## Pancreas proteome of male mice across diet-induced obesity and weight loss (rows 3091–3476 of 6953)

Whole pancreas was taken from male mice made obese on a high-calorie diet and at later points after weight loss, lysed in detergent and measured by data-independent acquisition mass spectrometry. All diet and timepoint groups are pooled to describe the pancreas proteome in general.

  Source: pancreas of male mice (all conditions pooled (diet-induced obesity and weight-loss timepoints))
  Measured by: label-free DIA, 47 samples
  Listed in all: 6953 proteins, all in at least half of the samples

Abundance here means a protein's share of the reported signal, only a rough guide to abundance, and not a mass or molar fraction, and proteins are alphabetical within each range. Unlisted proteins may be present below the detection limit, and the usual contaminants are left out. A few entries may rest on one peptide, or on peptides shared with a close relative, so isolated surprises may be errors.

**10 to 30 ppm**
Aamdc (Mth938 domain-containing protein); Abat (4-aminobutyrate aminotransferase, mitochondrial); Abcb6 (ATP-binding cassette sub-family B member 6); Ablim1 (Actin-binding LIM protein 1); Ace (Angiotensin-converting enzyme); Ace2 (Angiotensin-converting enzyme 2); Acot2 (Acyl-coenzyme A thioesterase 2, mitochondrial); Acox1 (Peroxisomal acyl-coenzyme A oxidase 1); Acp2 (Lysosomal acid phosphatase); Acsl4 (Long-chain-fatty-acid--CoA ligase 4); Acsl5 (Long-chain-fatty-acid--CoA ligase 5); Add3 (Gamma-adducin); Adipoq (Adiponectin); Akap9 (A-kinase anchor protein 9); Aldh1a2 (Retinal dehydrogenase 2); Alg12 (Dol-P-Man:Man(7)GlcNAc(2)-PP-Dol alpha-1,6-mannosyltransferase); Ambp (Protein AMBP); Amt (Aminomethyltransferase, mitochondrial); Anapc4 (Anaphase-promoting complex subunit 4); Ankrd17 (Ankyrin repeat domain-containing protein 17); Ano6 (Anoctamin-6); Aoc2 (Amine oxidase [copper-containing] 2); Apob (Apolipoprotein B-100).
Apoc1 (Apolipoprotein C-I); Ascc2 (Activating signal cointegrator 1 complex subunit 2); Atp2b4 (Plasma membrane calcium-transporting ATPase 4); Atp8b1 (Phospholipid-transporting ATPase IC); Atp9a (Probable phospholipid-transporting ATPase IIA); B3gat3 (Galactosylgalactosylxylosylprotein 3-beta-glucuronosyltransferase 3); Bhmt (Betaine--homocysteine S-methyltransferase 1); Bloc1s5 (Biogenesis of lysosome-related organelles complex 1 subunit 5); Bop1 (Ribosome biogenesis protein BOP1); Borcs7 (BLOC-1-related complex subunit 7); Brk1 (Protein BRICK1); Brwd1 (Bromodomain and WD repeat-containing protein 1); Bst2 (Bone marrow stromal antigen 2); Btn2a2 (Butyrophilin subfamily 2 member A2); C1galt1c1 (C1GALT1-specific chaperone 1); Ca4 (Carbonic anhydrase 4); Capn7 (Calpain-7); Carmil1 (F-actin-uncapping protein LRRC16A); Carnmt1 (Carnosine N-methyltransferase); Casp3 (Caspase-3); Cavin3 (Caveolae-associated protein 3); Cc2d1a (Coiled-coil and C2 domain-containing protein 1A); Cc2d1b (Coiled-coil and C2 domain-containing protein 1B).
Ccdc167 (Coiled-coil domain-containing protein 167); Ccdc6 (Coiled-coil domain-containing protein 6); Ccdc88c (Protein Daple); Ccdc93 (Coiled-coil domain-containing protein 93); Cd300lg (CMRF35-like molecule 9); Cdc34 (Ubiquitin-conjugating enzyme E2 R1); Cdc42bpb (Serine/threonine-protein kinase MRCK beta); Cdh17 (Cadherin-17); Cdkal1 (Threonylcarbamoyladenosine tRNA methylthiotransferase); Cds2 (Phosphatidate cytidylyltransferase 2); Cenpe (Centromere-associated protein E); Ces1e (Carboxylesterase 1E); Cetn2 (Centrin-2); Cfd (Complement factor D); Cgnl1 (Cingulin-like protein 1); Chil3 (Chitinase-like protein 3); Chordc1 (Cysteine and histidine-rich domain-containing protein 1); Chpt1 (Cholinephosphotransferase 1); Ciao1 (Probable cytosolic iron-sulfur protein assembly protein CIAO1); Clcc1 (Chloride channel CLIC-like protein 1); Cmtm4 (CKLF-like MARVEL transmembrane domain-containing protein 4); Cnot10 (CCR4-NOT transcription complex subunit 10); Cnot2 (CCR4-NOT transcription complex subunit 2).
Cnot3 (CCR4-NOT transcription complex subunit 3); Cog8 (Conserved oligomeric Golgi complex subunit 8); Col14a1 (Collagen alpha-1(XIV) chain); Col5a2 (Collagen alpha-2(V) chain); Col6a5 (Collagen alpha-5(VI) chain); Commd6 (COMM domain-containing protein 6); Commd7 (COMM domain-containing protein 7); Coq5 (2-methoxy-6-polyprenyl-1,4-benzoquinol methylase, mitochondrial); Coq7 (NADPH-dependent 3-demethoxyubiquinone 3-hydroxylase, mitochondrial); Cpped1 (Serine/threonine-protein phosphatase CPPED1); Cradd (Death domain-containing protein CRADD); Cryzl2 (Quinone oxidoreductase-like protein 2); Csk (Tyrosine-protein kinase CSK); Csrp2 (Cysteine and glycine-rich protein 2); Ctu2 (Cytoplasmic tRNA 2-thiolation protein 2); Cux1 (Homeobox protein cut-like 1); Cyria (CYFIP-related Rac1 interactor A); Dcaf8 (DDB1- and CUL4-associated factor 8); Dctn5 (Dynactin subunit 5); Ddx47 (Probable ATP-dependent RNA helicase DDX47); Dennd10 (DENN domain-containing protein 10); Derl2 (Derlin-2); Diaph2 (Protein diaphanous homolog 2).
Dnaja4 (DnaJ homolog subfamily A member 4); Dnajb4 (DnaJ homolog subfamily B member 4); Dnajb6 (DnaJ homolog subfamily B member 6); Dnajc10 (DnaJ homolog subfamily C member 10); Dph1 (2-(3-amino-3-carboxypropyl)histidine synthase subunit 1); Dus3l (tRNA-dihydrouridine(47) synthase [NAD(P)(+)]-like); Dvl1 (Segment polarity protein dishevelled homolog DVL-1); Ears2 (Nondiscriminating glutamyl-tRNA synthetase EARS2, mitochondrial); Ebag9 (Receptor-binding cancer antigen expressed on SiSo cells); Ei24 (Etoposide-induced protein 2.4); Eif2d (Eukaryotic translation initiation factor 2D); Eif4g3 (Eukaryotic translation initiation factor 4 gamma 3); Eipr1 (EARP and GARP complex-interacting protein 1); Elac2 (Zinc phosphodiesterase ELAC protein 2); Epn1 (Epsin-1); Exoc2 (Exocyst complex component 2); Exoc3 (Exocyst complex component 3); Exoc8 (Exocyst complex component 8); Exosc2 (Exosome complex component RRP4); Exosc8 (Exosome complex component RRP43); Exosc9 (Exosome complex component RRP45); F2 (Prothrombin); Fam174b (Membrane protein FAM174B).
Fam210b (Protein FAM210B, mitochondrial); Fam50a (Protein FAM50A); Fkbp9 (Peptidyl-prolyl cis-trans isomerase FKBP9); Fmo1 (Flavin-containing monooxygenase 1); Fn3k (Fructosamine-3-kinase); Fscn1 (Fascin); Fto (Alpha-ketoglutarate-dependent dioxygenase FTO); Ftsj3 (pre-rRNA 2'-O-ribose RNA methyltransferase FTSJ3); Gak (Cyclin-G-associated kinase); Galt (Galactose-1-phosphate uridylyltransferase); Gcc2 (GRIP and coiled-coil domain-containing protein 2); Gcsh (Glycine cleavage system H protein, mitochondrial); Gdpd5 (Glycerophosphodiester phosphodiesterase domain-containing protein 5); Gimap4 (GTPase IMAP family member 4); Glg1 (Golgi apparatus protein 1); Glmp (Glycosylated lysosomal membrane protein); Glrx5 (Glutaredoxin-related protein 5, mitochondrial); Glyat (Glycine N-acyltransferase); Gorasp1 (Golgi reassembly-stacking protein 1); Gpaa1 (GPI-anchor transamidase component GPAA1); Gpr180 (Integral membrane protein GPR180); Gpr89 (Golgi pH regulator); Gtf2b (Transcription initiation factor IIB).
Gtf2f1 (General transcription factor IIF subunit 1); H2-K1 (H-2 class I histocompatibility antigen, K-B alpha chain); Hbb-bh0 (Hemoglobin subunit beta-H0); Hdac10 (Polyamine deacetylase HDAC10); Hdac2 (Histone deacetylase 2); Hdhd3 (Haloacid dehalogenase-like hydrolase domain-containing protein 3); Heatr3 (HEAT repeat-containing protein 3); Herpud1 (Homocysteine-responsive endoplasmic reticulum-resident ubiquitin-like domain member 1 protein); Hkdc1 (Hexokinase HKDC1); Hmga1 (High mobility group protein HMG-I/HMG-Y); Hpn (Serine protease hepsin); Hs1bp3 (HCLS1-binding protein 3); Hsbp1 (Heat shock factor-binding protein 1); Hsdl2 (Hydroxysteroid dehydrogenase-like protein 2); Hspa14 (Heat shock 70 kDa protein 14); Ibtk (Inhibitor of Bruton tyrosine kinase); Isoc2b (Isochorismatase domain-containing protein 2B); Itga3 (Integrin alpha-3); Itprid2 (Protein ITPRID2); Jpt1 (Jupiter microtubule associated homolog 1); Kgd4 (Alpha-ketoglutarate dehydrogenase component 4); Kmt2d (Histone-lysine N-methyltransferase 2D); Lad1 (Ladinin-1).
Lamtor3 (Ragulator complex protein LAMTOR3); Lamtor4 (Ragulator complex protein LAMTOR4); Lgmn (Legumain); Lims1 (LIM and senescent cell antigen-like-containing domain protein 1); Lrrk2 (Leucine-rich repeat serine/threonine-protein kinase 2); Lsamp (Limbic system-associated membrane protein); Lyz2 (Lysozyme C-2); Marchf5 (E3 ubiquitin-protein ligase MARCHF5); Mcpt4 (Mast cell protease 4); Med13 (Mediator of RNA polymerase II transcription subunit 13); Mettl9 (Protein-L-histidine N-pros-methyltransferase); Mfn1 (Mitofusin-1); Mgat4a (Alpha-1,3-mannosyl-glycoprotein 4-beta-N-acetylglucosaminyltransferase A); Mms19 (MMS19 nucleotide excision repair protein homolog); Mocs2 (Molybdopterin synthase sulfur carrier subunit); Mprip (Myosin phosphatase Rho-interacting protein); Mrpl13 (Large ribosomal subunit protein uL13m); Mrpl18 (Large ribosomal subunit protein uL18m); Mrpl19 (Large ribosomal subunit protein bL19m); Mrpl21 (Large ribosomal subunit protein bL21m); Mrpl50 (Large ribosomal subunit protein mL50); Mrpl58 (Large ribosomal subunit protein mL62); Mrps15 (Small ribosomal subunit protein uS15m).
Mrps27 (Small ribosomal subunit protein mS27); Mrps9 (Small ribosomal subunit protein uS9m); Mta3 (Metastasis-associated protein MTA3); Mtfp1 (Mitochondrial fission process protein 1); Mtm1 (Myotubularin); Mtmr10 (Myotubularin-related protein 10); Mtres1 (Mitochondrial transcription rescue factor 1); Mybpc3 (Myosin-binding protein C, cardiac-type); Myo9b (Unconventional myosin-IXb); Naa16 (N-alpha-acetyltransferase 16, NatA auxiliary subunit); Naa30 (N-alpha-acetyltransferase 30); Naa50 (N-alpha-acetyltransferase 50); Nagk (N-acetyl-D-glucosamine kinase); Nasp (Nuclear autoantigenic sperm protein); Ncbp1 (Nuclear cap-binding protein subunit 1); Nfyb (Nuclear transcription factor Y subunit beta); Nfyc (Nuclear transcription factor Y subunit gamma); Nle1 (Notchless protein homolog 1); Nlrp5 (NACHT, LRR and PYD domains-containing protein 5); Nmd3 (60S ribosomal export protein NMD3); Nub1 (NEDD8 ultimate buster 1); Nudt14 (Uridine diphosphate glucose pyrophosphatase NUDT14); Nudt2 (Bis(5'-nucleosyl)-tetraphosphatase [asymmetrical]).
Nudt3 (Diphosphoinositol polyphosphate phosphohydrolase 1); Nufip2 (FMR1-interacting protein NUFIP2); Nup133 (Nuclear pore complex protein Nup133); Nup155 (Nuclear pore complex protein Nup155); Nup35 (Nucleoporin NUP35); Nup58 (Nucleoporin p58/p45); Nxf1 (Nuclear RNA export factor 1); Ogfod3 (2-oxoglutarate and iron-dependent oxygenase domain-containing protein 3); Otud6b (Deubiquitinase OTUD6B); P01654 (Ig kappa chain V-III region PC 2880/PC 1229); Pacs1 (Phosphofurin acidic cluster sorting protein 1); Pafah1b3 (Platelet-activating factor acetylhydrolase IB subunit alpha1); Paip1 (Polyadenylate-binding protein-interacting protein 1); Parl (Presenilin-associated rhomboid-like protein, mitochondrial); Parn (Poly(A)-specific ribonuclease PARN); Parp16 (Protein mono-ADP-ribosyltransferase PARP16); Pcsk1n (ProSAAS); Pctp (Phosphatidylcholine transfer protein); Pcyt1a (Choline-phosphate cytidylyltransferase A); Pdcd11 (Protein RRP5 homolog); Pdcl3 (Phosducin-like protein 3); Pdlim3 (PDZ and LIM domain protein 3); Pds5a (Sister chromatid cohesion protein PDS5 homolog A).
Pdxp (Chronophin); Pelp1 (Proline-, glutamic acid- and leucine-rich protein 1); Pex5 (Peroxisomal targeting signal 1 receptor); Pf4 (Platelet factor 4); Pfkp (ATP-dependent 6-phosphofructokinase, platelet type); Pi4k2b (Phosphatidylinositol 4-kinase type 2-beta); Pigo (GPI ethanolamine phosphate transferase 3, catalytic subunit); Pigu (GPI-anchor transamidase component PIGU); Pip4k2c (Phosphatidylinositol 5-phosphate 4-kinase type-2 gamma); Pithd1 (PITH domain-containing protein 1); Pkn2 (Serine/threonine-protein kinase N2); Pld4 (5'-3' exonuclease PLD4); Plekha6 (Pleckstrin homology domain-containing family A member 6); Pnpt1 (Polyribonucleotide nucleotidyltransferase 1, mitochondrial); Pofut1 (GDP-fucose protein O-fucosyltransferase 1); Polr2a (DNA-directed RNA polymerase II subunit RPB1); Polr2e (DNA-directed RNA polymerases I, II, and III subunit RPABC1); Ppip5k2 (Inositol hexakisphosphate and diphosphoinositol-pentakisphosphate kinase 2); Ppm1g (Protein phosphatase 1G); Ppm1l (Protein phosphatase 1L); Ppp1r14a (Protein phosphatase 1 regulatory subunit 14A); Ppp2r5c (Serine/threonine-protein phosphatase 2A 56 kDa regulatory subunit gamma isoform); Ppp6c (Serine/threonine-protein phosphatase 6 catalytic subunit).
Pqbp1 (Polyglutamine-binding protein 1); Praf2 (PRA1 family protein 2); Prkaa2 (5'-AMP-activated protein kinase catalytic subunit alpha-2); Prkag1 (5'-AMP-activated protein kinase subunit gamma-1); Prkag2 (5'-AMP-activated protein kinase subunit gamma-2); Prp4k (Serine/threonine-protein kinase PRP4 homolog); Prpf3 (U4/U6 small nuclear ribonucleoprotein Prp3); Prpf38a (Pre-mRNA-splicing factor 38A); Prpf4 (U4/U6 small nuclear ribonucleoprotein Prp4); Prr15l (Proline-rich protein 15-like protein); Prrc2a (Protein PRRC2A); Psip1 (PC4 and SFRS1-interacting protein); Psmg1 (Proteasome assembly chaperone 1); Pspc1 (Paraspeckle component 1); Pum3 (Pumilio homolog 3); Pus10 (tRNA pseudouridine synthase Pus10); Q8VE95 (UPF0598 protein C8orf82 homolog); Rab22a (Ras-related protein Rab-22A); Rab33b (Ras-related protein Rab-33B); Rab3gap2 (Rab3 GTPase-activating protein non-catalytic subunit); Rab4a (Ras-related protein Rab-4A); Rabl3 (Rab-like protein 3); Ralbp1 (RalA-binding protein 1).
Rbm10 (RNA-binding protein 10); Rbm17 (Splicing factor 45); Rbms1 (RNA-binding motif, single-stranded-interacting protein 1); Rbms2 (RNA-binding motif, single-stranded-interacting protein 2); Rdh14 (Retinol dehydrogenase 14); Reep3 (Receptor expression-enhancing protein 3); Reps1 (RalBP1-associated Eps domain-containing protein 1); Ric8a (Chaperone Ric-8A); Rigi (Antiviral innate immune response receptor RIG-I); Rimoc1 (RAB7A-interacting MON1-CCZ1 complex subunit 1); Riok3 (Serine/threonine-protein kinase RIO3); Rock2 (Rho-associated protein kinase 2); Rpl7l1 (Large ribosomal subunit protein uL30-like 1); Rtn4ip1 (NAD(P)H oxidoreductase RTN4IP1, mitochondrial); Safb2 (Scaffold attachment factor B2); Saraf (Store-operated calcium entry-associated regulatory factor); Sec22a (Vesicle-trafficking protein SEC22a); Sf1 (Splicing factor 1); Sh3gl1 (Endophilin-A2); Shoc2 (Leucine-rich repeat protein SHOC-2); Slc1a4 (Neutral amino acid transporter A); Slc25a16 (Solute carrier family 25 member 16); Slc25a24 (Mitochondrial adenyl nucleotide antiporter SLC25A24).
Slc35a2 (UDP-galactose translocator); Slc35d1 (Nucleotide sugar transporter SLC35D1); Slc39a5 (Zinc transporter ZIP5); Slc66a2 (Solute carrier family 66 member 2); Slc7a2 (Cationic amino acid transporter 2); Slmap (Sarcolemmal membrane-associated protein); Smad2 (Mothers against decapentaplegic homolog 2); Smap (Small acidic protein); Smarca1 (SWI/SNF-related matrix-associated actin-dependent regulator of chromatin subfamily A member 1); Smarce1 (SWI/SNF-related matrix-associated actin-dependent regulator of chromatin subfamily E member 1); Smdt1 (Essential MCU regulator, mitochondrial); Sms (Spermine synthase); Smyd5 (Protein-lysine N-trimethyltransferase SMYD5); Snap47 (Synaptosomal-associated protein 47); Spast (Spastin); Spg21 (Maspardin); Srsf9 (Serine/arginine-rich splicing factor 9); Stag1 (Cohesin subunit SA-1); Stambp (STAM-binding protein); Stau1 (Double-stranded RNA-binding protein Staufen homolog 1); Strn (Striatin); Stxbp6 (Syntaxin-binding protein 6); Surf1 (Surfeit locus protein 1).
Surf6 (Surfeit locus protein 6); Susd2 (Sushi domain-containing protein 2); Svil (Supervillin); Svs4 (Seminal vesicle secretory protein 4); Swap70 (Switch-associated protein 70); Synrg (Synergin gamma); Sys1 (Protein SYS1 homolog); Sytl4 (Synaptotagmin-like protein 4); Taco1 (Translational activator of cytochrome c oxidase 1); Tbc1d23 (TBC1 domain family member 23); Tbc1d9b (TBC1 domain family member 9B); Tbcd (Tubulin-specific chaperone D); Tbl3 (Transducin beta-like protein 3); Tbrg4 (FAST kinase domain-containing protein 4); Tcea3 (Transcription elongation factor A protein 3); Tcof1 (Treacle protein); Tecpr1 (Tectonin beta-propeller repeat-containing protein 1); Tgoln1 (Trans-Golgi network integral membrane protein 1); Thoc3 (THO complex subunit 3); Thyn1 (Thymocyte nuclear protein 1); Timm10 (Mitochondrial import inner membrane translocase subunit Tim10); Timm29 (Mitochondrial import inner membrane translocase subunit Tim29); Tmem167b (Protein kish-B).
Tmem222 (Transmembrane protein 222); Tmem63a (Mechanosensitive cation channel TMEM63A); Tmem70 (Transmembrane protein 70, mitochondrial); Tmem87a (Transmembrane protein 87A); Tmlhe (Trimethyllysine dioxygenase, mitochondrial); Tmub1 (Transmembrane and ubiquitin-like domain-containing protein 1); Tnpo3 (Transportin-3); Tom1l2 (TOM1-like protein 2); Tprkb (EKC/KEOPS complex subunit Tprkb); Trappc12 (Trafficking protein particle complex subunit 12); Tsr2 (Pre-rRNA-processing protein TSR2 homolog); Ttc17 (Tetratricopeptide repeat protein 17); Ttc39b (Tetratricopeptide repeat protein 39B); Tubb4a (Tubulin beta-4A chain); Txn2 (Thioredoxin, mitochondrial); Ube2b (Ubiquitin-conjugating enzyme E2 B); Ube2f (NEDD8-conjugating enzyme UBE2F); Ube3c (Ubiquitin-protein ligase E3C); Ubqln4 (Ubiquilin-4); Ubr2 (E3 ubiquitin-protein ligase UBR2); Ugdh (UDP-glucose 6-dehydrogenase); Usp4 (Ubiquitin carboxyl-terminal hydrolase 4); Usp8 (Ubiquitin carboxyl-terminal hydrolase 8).
Vill (Villin-like protein); Vmac (Vimentin-type intermediate filament-associated coiled-coil protein); Vps35l (VPS35 endosomal protein-sorting factor-like); Vps53 (Vacuolar protein sorting-associated protein 53 homolog); Vrk1 (Serine/threonine-protein kinase VRK1); Vti1a (Vesicle transport through interaction with t-SNAREs homolog 1A); Washc5 (WASH complex subunit 5); Wdr5 (WD repeat-containing protein 5); Wls (Protein wntless homolog); Wnk1 (Serine/threonine-protein kinase WNK1); Xab2 (Pre-mRNA-splicing factor SYF1); Xpo4 (Exportin-4); Xpo5 (Exportin-5); Yme1l1 (ATP-dependent zinc metalloprotease YME1L1); Ythdf1 (YTH domain-containing family protein 1); Znf330 (Zinc finger protein 330); Znf593 (Zinc finger protein 593); Zng1 (Zinc-regulated GTPase metalloprotein activator 1).